# Secreted proteins of wild-type Vibrio coralliilyticus ATCC BAA-450 in marine LB culture [1-300 of 900]

Vibrio coralliilyticus is a bacterial pathogen of corals and shellfish. Wild-type strain ATCC BAA-450 was grown for five hours at 28 °C in marine LB (LB with 3% NaCl). The cell-free culture medium was filtered, and its proteins were precipitated and identified by label-free mass spectrometry. The strain carries two type VI secretion systems: T6SS1 attacks competing bacteria and T6SS2 targets eukaryotic cells.

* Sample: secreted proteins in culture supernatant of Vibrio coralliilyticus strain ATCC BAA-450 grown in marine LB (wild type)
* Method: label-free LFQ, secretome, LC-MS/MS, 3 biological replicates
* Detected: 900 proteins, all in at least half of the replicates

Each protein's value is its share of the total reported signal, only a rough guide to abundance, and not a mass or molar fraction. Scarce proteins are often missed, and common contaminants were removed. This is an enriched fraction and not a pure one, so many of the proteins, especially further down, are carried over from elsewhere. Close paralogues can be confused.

1. WP_006961152.1 (Hcp family type VI secretion system effector)	9%
2. WP_006962673.1 (hypothetical protein)	8.4%
3. WP_006962090.1 (type VI secretion system tube protein Hcp)	7.4%
4. WP_006959175.1 (hypothetical protein)	4.5%
5. WP_006960574.1 (M4 family metallopeptidase)	4.3%
6. WP_006959526.1 (flagellin)	3.3%
7. WP_006958074.1 (porin)	3.2%
8. WP_006961625.1 (hypothetical protein)	2.2%
9. WP_006961499.1 (M4 family metallopeptidase)	2%
10. WP_006957413.1 (flagellar biosynthesis anti-sigma factor FlgM)	2%
11. WP_006962149.1 (DUF3466 family protein)	1.4%
12. WP_006957429.1 (flagellin)	1.2%
13. WP_006959130.1 (serine protease)	1.2%
14. WP_006962374.1 (NPP1 family protein)	1.2%
15. WP_006962661.1 (outer membrane beta-barrel protein)	1.2%
16. WP_006957348.1 (hypothetical protein)	1.2%
17. WP_006957394.1 (outer membrane beta-barrel protein)	1.1%
18. WP_006957420.1 (flagellar hook protein FlgE)	1%
19. WP_006957428.1 (flagellin)	1%
20. WP_006957551.1 (aerolysin family beta-barrel pore-forming toxin)	0.83%
21. WP_006961151.1 (type VI secretion system tip protein TssI/VgrG)	0.8%
22. WP_006959412.1 (outer membrane protein transport protein)	0.76%
23. WP_006959527.1 (flagellin)	0.71%
24. WP_006961220.1 (S8 family serine peptidase)	0.71%
25. UPI0001B94779	0.69%
26. WP_006959624.1 (molecular chaperone DnaK)	0.55%
27. WP_006960421.1 (trypsin-like serine protease)	0.54%
28. WP_006959767.1 (peroxiredoxin C)	0.53%
29. WP_006959128.1 (M28 family metallopeptidase)	0.51%
30. WP_006959030.1 (hypothetical protein)	0.48%
31. UPI0001B93DD6	0.47%
32. WP_006962171.1 (hypothetical protein)	0.47%
33. WP_006961156.1 (OmpA family protein)	0.45%
34. WP_006957478.1 (glycine--tRNA ligase subunit beta)	0.44%
35. WP_006960006.1 (YopT-type cysteine protease domain-containing protein)	0.44%
36. WP_006958354.1 (50S ribosomal protein L9)	0.43%
37. WP_006959097.1 (alanine dehydrogenase)	0.39%
38. WP_006960967.1 (iron-containing alcohol dehydrogenase)	0.38%
39. WP_006960450.1 (cold-shock protein)	0.37%
40. UPI0001B94835	0.35%
41. WP_006963349.1 (chaperonin GroEL)	0.34%
42. WP_006963137.1 (malate dehydrogenase)	0.33%
43. WP_006962979.1 (superoxide dismutase)	0.32%
44. WP_004747603.1 (50S ribosomal protein L1)	0.31%
45. WP_006960889.1 (lytic polysaccharide monooxygenase)	0.31%
46. WP_006961481.1 (S8 family peptidase)	0.29%
47. WP_006959116.1 (ABC transporter substrate-binding protein)	0.28%
48. WP_006959351.1 (trigger factor)	0.27%
49. WP_006960747.1 (hypothetical protein)	0.26%
50. WP_006959569.1 (ADP-forming succinate--CoA ligase subunit beta)	0.25%
51. WP_019274764.1 (flagellar hook assembly protein FlgD)	0.25%
52. WP_006961498.1 (M28 family metallopeptidase)	0.25%
53. WP_006962397.1 (MipA/OmpV family protein)	0.24%
54. WP_006959822.1 (elongation factor G)	0.24%
55. WP_006958123.1 (dihydrolipoyl dehydrogenase)	0.24%
56. WP_004410407.1 (DNA-directed RNA polymerase subunit alpha)	0.23%
57. WP_006961356.1 (alpha-amylase family protein)	0.23%
58. WP_006881309.1 (succinate--CoA ligase subunit alpha)	0.23%
59. WP_006959524.1 (flagellar filament capping protein FliD)	0.23%
60. WP_006962196.1 (hypothetical protein)	0.23%
61. WP_006963217.1 (50S ribosomal protein L2)	0.22%
62. WP_006959571.1 (2-oxoglutarate dehydrogenase complex dihydrolipoyllysine-residue succinyltransferase)	0.22%
63. WP_006959505.1 (flagellar hook-length control protein FliK)	0.22%
64. WP_006963140.1 (TAXI family TRAP transporter solute-binding subunit)	0.22%
65. WP_006958922.1 (SGNH/GDSL hydrolase family protein)	0.22%
66. WP_039952215.1 (DUF4150 domain-containing protein)	0.22%
67. WP_006963247.1 (ExeM/NucH family extracellular endonuclease)	0.21%
68. WP_006957427.1 (flagellar hook-associated protein FlgL)	0.21%
69. WP_006958124.1 (pyruvate dehydrogenase complex dihydrolipoyllysine-residue acetyltransferase)	0.21%
70. WP_006958125.1 (pyruvate dehydrogenase (acetyl-transferring), homodimeric type)	0.21%
71. WP_006958945.1 (outer membrane beta-barrel protein)	0.2%
72. WP_006957115.1 (50S ribosomal protein L11)	0.2%
73. WP_006959035.1 (hypothetical protein)	0.2%
74. WP_006957911.1 (translation elongation factor Ts)	0.18%
75. WP_006959525.1 (flagellar protein FlaG)	0.18%
76. WP_006958621.1 (hypothetical protein)	0.17%
77. WP_006957369.1 (PTS glucose transporter subunit IIA)	0.17%
78. WP_006963131.1 (RNA polymerase-associated protein RapA)	0.17%
79. WP_006957372.1 (cysteine synthase A)	0.16%
80. WP_006963252.1 (arginine deiminase)	0.16%
81. WP_006957426.1 (flagellar hook-associated protein FlgK)	0.16%
82. WP_006960642.1 (maltose/maltodextrin ABC transporter substrate-binding protein MalE)	0.16%
83. UPI0001B95849	0.15%
84. WP_236612204.1 (porin)	0.15%
85. WP_006957063.1 (30S ribosomal protein S7)	0.15%
86. WP_006960476.1 (M20/M25/M40 family metallo-hydrolase)	0.14%
87. WP_006960855.1 (alpha-xenorhabdolysin family binary toxin subunit A)	0.14%
88. WP_006961158.1 (hypothetical protein)	0.14%
89. WP_006957755.1 (polyribonucleotide nucleotidyltransferase)	0.14%
90. WP_006961879.1 (hypothetical protein)	0.14%
91. WP_006959073.1 (penicillin-binding protein activator LpoB)	0.14%
92. WP_006959683.1 (chitinase)	0.14%
93. WP_006957813.1 (glycerophosphodiester phosphodiesterase)	0.14%
94. WP_006963283.1 (DNA-binding protein HU-alpha)	0.13%
95. WP_006962884.1 (NADP-dependent isocitrate dehydrogenase)	0.13%
96. WP_006963202.1 (FKBP-type peptidyl-prolyl cis-trans isomerase)	0.13%
97. WP_006960128.1 (hypothetical protein)	0.13%
98. WP_004414742.1 (HU family DNA-binding protein)	0.13%
99. WP_006962931.1 (type I glyceraldehyde-3-phosphate dehydrogenase)	0.13%
100. WP_006960704.1 (glycine C-acetyltransferase)	0.13%
101. WP_006962936.1 (hypothetical protein)	0.13%
102. WP_006960420.1 (hemolysin)	0.12%
103. WP_039951653.1 (hypothetical protein)	0.12%
104. WP_006959338.1 (30S ribosomal protein S1)	0.12%
105. WP_006961309.1 (endonuclease)	0.12%
106. WP_004747250.1 (RidA family protein)	0.12%
107. WP_006960186.1 (copper chaperone PCu(A)C)	0.12%
108. WP_006962095.1 (type VI secretion system tip protein TssI/VgrG)	0.12%
109. WP_006961112.1 (acetyl-CoA C-acetyltransferase)	0.12%
110. WP_006962088.1 (type VI secretion system contractile sheath large subunit)	0.12%
111. rpsM (Small ribosomal subunit protein uS13)	0.12%
112. WP_006957224.1 (phosphoenolpyruvate carboxykinase (ATP))	0.11%
113. WP_006963206.1 (50S ribosomal protein L15)	0.11%
114. WP_006961711.1 (nuclear transport factor 2 family protein)	0.11%
115. WP_006958355.1 (30S ribosomal protein S6)	0.11%
116. WP_006957232.1 (glutamate--ammonia ligase)	0.11%
117. WP_006963210.1 (50S ribosomal protein L6)	0.11%
118. WP_006963239.1 (aspartate aminotransferase family protein)	0.11%
119. WP_006960509.1 (porin)	0.11%
120. WP_006957417.1 (flagellar basal body rod protein FlgB)	0.1%
121. WP_006957464.1 (amino acid ABC transporter substrate-binding protein)	0.1%
122. WP_006959074.1 (YcfL family protein)	0.1%
123. WP_006963249.1 (aspartate ammonia-lyase)	0.1%
124. WP_006958234.1 (class II fructose-bisphosphate aldolase)	0.1%
125. WP_006958240.1 (transketolase)	0.1%
126. WP_006962405.1 (DUF3316 domain-containing protein)	0.1%
127. WP_006957240.1 (TonB-dependent receptor)	0.1%
128. WP_006963254.1 (ornithine carbamoyltransferase)	0.099%
129. UPI0001B93BDA	0.098%
130. WP_006960418.1 (hypothetical protein)	0.097%
131. WP_006959043.1 (ABC transporter substrate-binding protein)	0.097%
132. WP_006958143.1 (50S ribosomal protein L19)	0.097%
133. WP_006961447.1 (BspA family leucine-rich repeat surface protein)	0.096%
134. WP_006959582.1 (citrate synthase)	0.095%
135. WP_005438039.1 (30S ribosomal protein S16)	0.094%
136. WP_006960908.1 (transaldolase)	0.094%
137. WP_006959135.1 (lytic polysaccharide monooxygenase)	0.093%
138. WP_004745876.1 (30S ribosomal protein S19)	0.091%
139. WP_006963096.1 (bifunctional UDP-sugar hydrolase/5-nucleotidase UshA)	0.09%
140. WP_006961113.1 (SDR family oxidoreductase)	0.09%
141. WP_006959663.1 (S8 family serine peptidase)	0.089%
142. WP_006960710.1 (carbonic anhydrase family protein)	0.088%
143. rplQ (Large ribosomal subunit protein bL17)	0.087%
144. WP_006960378.1 (phosphoenolpyruvate synthase)	0.087%
145. WP_006957111.1 (DNA-directed RNA polymerase subunit beta)	0.086%
146. WP_006963204.1 (30S ribosomal protein S4)	0.086%
147. WP_006960709.1 (BspA family leucine-rich repeat surface protein)	0.086%
148. WP_006960195.1 (DUF2057 family protein)	0.086%
149. WP_006961276.1 (decarboxylating NADP(+)-dependent phosphogluconate dehydrogenase)	0.085%
150. WP_006960781.1 (glycosyl hydrolase family 18 protein)	0.085%
151. WP_006963304.1 (protein-export chaperone SecB)	0.085%
152. WP_006958036.1 (outer membrane channel protein TolC)	0.084%
153. WP_006962089.1 (type VI secretion system contractile sheath small subunit)	0.084%
154. WP_006962139.1 (aminopeptidase N)	0.083%
155. WP_006957113.1 (50S ribosomal protein L7/L12)	0.082%
156. WP_006957088.1 (S-ribosylhomocysteine lyase)	0.082%
157. WP_006962141.1 (NAD-glutamate dehydrogenase)	0.081%
158. WP_006963179.1 (assimilatory sulfite reductase (NADPH) hemoprotein subunit)	0.081%
159. WP_006957502.1 (thiol:disulfide interchange protein DsbA/DsbL)	0.079%
160. WP_006962781.1 (H-NS family nucleoid-associated regulatory protein)	0.078%
161. WP_006963219.1 (50S ribosomal protein L3)	0.078%
162. WP_006959836.1 (hypothetical protein)	0.078%
163. WP_006963105.1 (ribose-phosphate pyrophosphokinase)	0.077%
164. WP_006961085.1 (glycerol kinase GlpK)	0.076%
165. WP_006963270.1 (acetate--CoA ligase)	0.076%
166. UPI0001B94216	0.076%
167. WP_006962947.1 (lytic murein transglycosylase)	0.075%
168. WP_006963253.1 (carbamate kinase)	0.075%
169. WP_006959100.1 (acetate kinase)	0.074%
170. WP_006957635.1 (thiol peroxidase)	0.074%
171. WP_006957112.1 (DNA-directed RNA polymerase subunit beta)	0.073%
172. WP_006957472.1 (DNA topoisomerase (ATP-hydrolyzing) subunit B)	0.073%
173. WP_006958224.1 (oxidative stress defense protein)	0.073%
174. WP_006957370.1 (phosphoenolpyruvate-protein phosphotransferase PtsI)	0.072%
175. UPI0001B9400A	0.072%
176. WP_006957347.1 (serine hydroxymethyltransferase)	0.071%
177. WP_006963186.1 (hypothetical protein)	0.069%
178. WP_006963258.1 (aspartate carbamoyltransferase regulatory subunit)	0.069%
179. WP_006958236.1 (phosphoglycerate kinase)	0.069%
180. WP_006958912.1 (aspartate/tyrosine/aromatic aminotransferase)	0.068%
181. WP_006957930.1 (aminoacyl-histidine dipeptidase)	0.067%
182. WP_006961144.1 (type VI secretion system contractile sheath small subunit)	0.067%
183. WP_006959159.1 (ricin-type beta-trefoil lectin domain protein)	0.067%
184. WP_006963278.1 (bifunctional phosphoribosylaminoimidazolecarboxamide formyltransferase/IMP cyclohydrolase)	0.064%
185. WP_006957608.1 (ABC transporter substrate-binding protein)	0.064%
186. WP_006963225.1 (adenylosuccinate synthase)	0.063%
187. WP_006957137.1 (CpxP family protein)	0.063%
188. WP_006957500.1 (DUF2860 domain-containing protein)	0.063%
189. WP_006962244.1 (secretion protein EspA)	0.061%
190. WP_006962816.1 (trans-2-enoyl-CoA reductase family protein)	0.061%
191. UPI0001B93C3F	0.06%
192. WP_006962287.1 (extracellular solute-binding protein)	0.058%
193. WP_006961143.1 (type VI secretion system contractile sheath large subunit)	0.058%
194. WP_006961111.1 (phasin family protein)	0.057%
195. WP_006962924.1 (peptidylprolyl isomerase)	0.057%
196. WP_006958217.1 (glutamine--fructose-6-phosphate transaminase (isomerizing))	0.057%
197. WP_006957782.1 (phosphopyruvate hydratase)	0.057%
198. WP_006962197.1 (hypothetical protein)	0.056%
199. WP_004406112.1 (acyl carrier protein)	0.055%
200. WP_006961067.1 (isopenicillin N synthase family oxygenase)	0.055%
201. WP_006957391.1 (adenylate kinase)	0.055%
202. UPI0001B94428	0.055%
203. WP_006963218.1 (50S ribosomal protein L4)	0.055%
204. WP_006961186.1 (insulinase family protein)	0.055%
205. WP_006958028.1 (DegQ family serine endoprotease)	0.055%
206. WP_006957909.1 (ribosome recycling factor)	0.055%
207. WP_006962482.1 (DNA topoisomerase (ATP-hydrolyzing) subunit A)	0.054%
208. WP_006959450.1 (arginine--tRNA ligase)	0.054%
209. WP_006961766.1 (hypothetical protein)	0.054%
210. WP_006957645.1 (thioredoxin TrxA)	0.053%
211. WP_006959308.1 (serine--tRNA ligase)	0.053%
212. WP_006963151.1 (phospholipid-binding protein MlaC)	0.053%
213. WP_006963279.1 (phosphoribosylamine--glycine ligase)	0.053%
214. WP_006961074.1 (hypothetical protein)	0.052%
215. WP_006963083.1 (4-hydroxy-tetrahydrodipicolinate synthase)	0.051%
216. UPI0001B94B80	0.051%
217. WP_006963122.1 (leucyl aminopeptidase)	0.051%
218. WP_004743352.1 (bifunctional 3-hydroxydecanoyl-ACP dehydratase/trans-2-decenoyl-ACP isomerase)	0.05%
219. WP_006960974.1 (catabolite repressor/activator)	0.05%
220. WP_006963273.1 (acetyl-CoA carboxylase biotin carboxylase subunit)	0.05%
221. WP_006957983.1 (autonomous glycyl radical cofactor GrcA)	0.048%
222. WP_006957928.1 (oxytetracycline resistance phosphoribosyltransferase domain-containing protein Tet(34))	0.048%
223. rpsI (Small ribosomal subunit protein uS9)	0.048%
224. WP_006958105.1 (Fe(3+) ABC transporter substrate-binding protein)	0.048%
225. WP_006958317.1 (class 1 fructose-bisphosphatase)	0.048%
226. WP_006957954.1 (YajG family lipoprotein)	0.047%
227. WP_006961445.1 (glycine cleavage system protein GcvH)	0.047%
228. WP_039951132.1 (S-type pyocin domain-containing protein)	0.047%
229. WP_006960047.1 (RidA family protein)	0.047%
230. WP_006957572.1 (porphobilinogen synthase)	0.047%
231. WP_006962137.1 (carboxy terminal-processing peptidase)	0.046%
232. WP_006959310.1 (outer membrane lipoprotein chaperone LolA)	0.046%
233. WP_172974073.1 (triacylglycerol lipase)	0.045%
234. WP_006961135.1 (hypothetical protein)	0.045%
235. WP_006961107.1 (SGNH/GDSL hydrolase family protein)	0.045%
236. WP_004412993.1 (Fe-S cluster assembly scaffold IscU)	0.045%
237. WP_006959286.1 (ACP S-malonyltransferase)	0.045%
238. WP_006957986.1 (carbamoyl-phosphate synthase large subunit)	0.045%
239. WP_006958887.1 (fumarate hydratase)	0.044%
240. WP_006963376.1 (4-hydroxy-2-oxovalerate aldolase)	0.044%
241. WP_006959328.1 (hypothetical protein)	0.044%
242. WP_006957935.1 (Ig-like domain-containing protein)	0.044%
243. WP_006961065.1 (ABC-ATPase domain-containing protein)	0.044%
244. WP_006959833.1 (inositol-1-monophosphatase)	0.044%
245. WP_006963124.1 (valine--tRNA ligase)	0.044%
246. WP_006963196.1 (2,3-cyclic-nucleotide 2-phosphodiesterase)	0.044%
247. WP_019276906.1 (iron-sulfur cluster insertion protein ErpA)	0.043%
248. WP_006963257.1 (aspartate carbamoyltransferase)	0.043%
249. WP_006958182.1 (peptidylprolyl isomerase SurA)	0.043%
250. WP_006959823.1 (nucleoside-diphosphate kinase)	0.043%
251. WP_006959102.1 (phosphate acetyltransferase)	0.042%
252. UPI0001B94DE7	0.042%
253. WP_021458016.1 (elongation factor P)	0.042%
254. WP_006959590.1 (flavodoxin FldA)	0.041%
255. UPI0001B95600	0.041%
256. WP_006962123.1 (amino acid ABC transporter substrate-binding protein)	0.041%
257. WP_006958242.1 (methionine adenosyltransferase)	0.041%
258. WP_004745883.1 (50S ribosomal protein L14)	0.041%
259. WP_006958049.1 (transcription termination factor NusA)	0.04%
260. WP_006960140.1 (lamin tail domain-containing protein)	0.04%
261. WP_006961096.1 (aspartate/tyrosine/aromatic aminotransferase)	0.04%
262. WP_005471060.1 (30S ribosomal protein S3)	0.04%
263. WP_006961262.1 (dihydroorotase)	0.04%
264. WP_006959791.1 (hypothetical protein)	0.04%
265. WP_006957664.1 (ribosome-associated translation inhibitor RaiA)	0.039%
266. WP_006957104.1 (2,3-bisphosphoglycerate-independent phosphoglycerate mutase)	0.039%
267. WP_006960693.1 (cytochrome c551 peroxidase)	0.038%
268. WP_006957443.1 (F0F1 ATP synthase subunit beta)	0.038%
269. WP_006959039.1 (GrxA family glutaredoxin)	0.038%
270. WP_006959688.1 (IMP dehydrogenase)	0.038%
271. WP_006963209.1 (50S ribosomal protein L18)	0.037%
272. WP_006958203.1 (50S ribosomal protein L21)	0.037%
273. WP_006959350.1 (ATP-dependent Clp endopeptidase proteolytic subunit ClpP)	0.036%
274. WP_006957955.1 (peptidylprolyl isomerase)	0.036%
275. WP_006957121.1 (triose-phosphate isomerase)	0.036%
276. WP_038510084.1 (OmpA family protein)	0.035%
277. WP_006960767.1 (M14-type cytosolic carboxypeptidase)	0.035%
278. WP_006962915.1 (glucose-1-phosphate adenylyltransferase)	0.034%
279. WP_006959284.1 (beta-ketoacyl-ACP synthase II)	0.034%
280. WP_006963350.1 (co-chaperone GroES)	0.034%
281. WP_006959053.1 (PrkA family serine protein kinase)	0.034%
282. WP_006957422.1 (flagellar basal-body rod protein FlgG)	0.034%
283. WP_006961416.1 (pullulanase-type alpha-1,6-glucosidase)	0.034%
284. WP_006963373.1 (cyclase family protein)	0.033%
285. WP_006960854.1 (hypothetical protein)	0.033%
286. WP_006959686.1 (glutamine-hydrolyzing GMP synthase)	0.033%
287. WP_006958446.1 (phosphate/phosphite/phosphonate ABC transporter substrate-binding protein)	0.033%
288. WP_006959573.1 (2-oxoglutarate dehydrogenase E1 component)	0.033%
289. WP_006961218.1 (hypothetical protein)	0.033%
290. WP_006963236.1 (DUF1338 domain-containing protein)	0.033%
291. WP_006957592.1 (ketol-acid reductoisomerase)	0.033%
292. WP_006962786.1 (adenylosuccinate lyase)	0.032%
293. WP_006957809.1 (ribose-5-phosphate isomerase RpiA)	0.032%
294. WP_006959592.1 (ferric iron uptake transcriptional regulator FcrX)	0.032%
295. WP_006961291.1 (threonine--tRNA ligase)	0.032%
296. WP_006962325.1 (substrate-binding domain-containing protein)	0.032%
297. WP_006963238.1 (arginine N-succinyltransferase)	0.032%
298. WP_006957822.1 (transcriptional regulator LeuO)	0.032%
299. WP_006958856.1 (hypothetical protein)	0.032%
300. WP_006957108.1 (uroporphyrinogen decarboxylase)	0.032%

Two Hcp tube proteins lead the list, alongside M4 and M28 metallopeptidases, serine proteases, an aerolysin-family pore-forming toxin, several flagellins and a type VI secretion VgrG tip protein. Cytoplasmic proteins such as DnaK, GroEL and ribosomal proteins also appear at lower levels, which probably reflects some cell lysis during culture. Values are shares of the total protein signal, not absolute amounts.